Caenorhabditis elegans vgln-1, ViGiLN homolog

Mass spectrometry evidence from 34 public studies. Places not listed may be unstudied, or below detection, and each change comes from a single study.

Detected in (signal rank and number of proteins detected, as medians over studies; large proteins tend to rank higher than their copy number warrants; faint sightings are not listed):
- intestine: rank 8 of 2100 (1 study)
- whole animal: rank 24 of 4300 (5 studies, 16 to 310)
- larva: rank 23 of 3300 (1 study)
- young adult: rank 26 of 3000 (4 studies, 12 to 100)
- L4 larva: rank 45 of 1700 (1 study)
- dauer larva: rank 70 of 3100 (1 study)
- whole body (Caenorhabditis elegans with Salmonella enterica): rank 25 of 320 (1 study)
- whole body: rank 160 of 3000 (8 studies, middle half 86 to 190)
- embryo: rank 140 of 1900 (1 study)
- whole organism: rank 200 of 4000 (6 studies, 32 to 270)
- gonad: rank 160 of 2500 (1 study)
- adult worm: rank 210 of 2100 (1 study)
- whole worm: rank 190 of 1400 (1 study)
- germline: rank 160 of 720 (1 study)

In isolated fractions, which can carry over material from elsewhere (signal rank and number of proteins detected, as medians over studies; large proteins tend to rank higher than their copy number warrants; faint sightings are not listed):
- whole animal, insoluble fraction: rank 79 of 3900 (1 study)
- whole-animal lysate, insoluble fraction: rank 80 of 2700 (1 study)
- whole animal, polysomes: rank 110 of 2900 (1 study)
- whole-animal lysate, soluble fraction: rank 140 of 4000 (1 study)

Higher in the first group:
- L3 larvae (exiting dauer) vs dauer larvae [whole daf-2(e1370) mutant Caenorhabditis elegans larvae]: 2-fold (n=3)

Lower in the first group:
- adult day 10 vs adult day 1 [single whole adult Caenorhabditis elegans worms]: 2.8-fold (n=10)
- adult day 5 vs adult day 1 [single whole adult Caenorhabditis elegans worms]: 1.6-fold (n=11)
- adult day 10 vs adult day 5 [single whole adult Caenorhabditis elegans worms]: 1.8-fold (n=10)
- day 6 vs day 0, wild type [insoluble protein aggregates from Caenorhabditis elegans]: 2.6-fold (n=3)
- added Sip1 vs no added chaperone [insoluble fraction of lysate from non-synchronized hsp-17 deletion Caenorhabditis elegans heated at 37 °C]: 2.4-fold (n=4)
- day 5 vs day 1 of adulthood, wild type [whole adult C. elegans worms]: 2-fold (n=4)
- day 15 vs day 1 of adulthood, wild type [whole adult C. elegans worms]: 3.2-fold (n=4)
- adult day 12 vs adult day 2, both control RNAi [whole adult Caenorhabditis elegans worms fed E. coli HT115]: 2.9-fold (n=5)

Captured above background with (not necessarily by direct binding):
- MSTR-1::TurboID pull-down vs wild-type N2 (no TurboID) [streptavidin pull-downs from L4-stage Caenorhabditis elegans worms grown on OP50 with biotin at 25 C]: 5.7-fold (n=3)
- gld-1 mRNA pulldown vs no-target control [RNA pull-downs of endogenous transcripts from UV-crosslinked young adult Caenorhabditis elegans N2 lysates]: 7.2-fold (n=2)
- TurboID::PRG-1 pull-down vs TurboID::PIE-1 3'UTR control [TurboID proximity-labelling pull-downs from adult Caenorhabditis elegans]: 2.5-fold (n=3)
- UV-crosslinked vs non-crosslinked oligo(dT) capture, wild type [oligo(dT) pull-downs from young adult wild-type Caenorhabditis elegans worms]: 9-fold (n=2)
- UV-crosslinked vs non-crosslinked oligo(dT) capture, vhl-1(ok161) mutant [oligo(dT) pull-downs from young adult vhl-1(ok161) mutant Caenorhabditis elegans worms]: 6.7-fold (n=2)

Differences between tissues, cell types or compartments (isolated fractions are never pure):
- gonad vs intestine, single-worm tissue [Caenorhabditis elegans]: 10-fold lower (n=6)
- gonad vs intestine, tissue pooled from five worms [Caenorhabditis elegans]: 16-fold lower (n=4)
- gonad vs intestine [Caenorhabditis elegans]: 14-fold lower (n=3)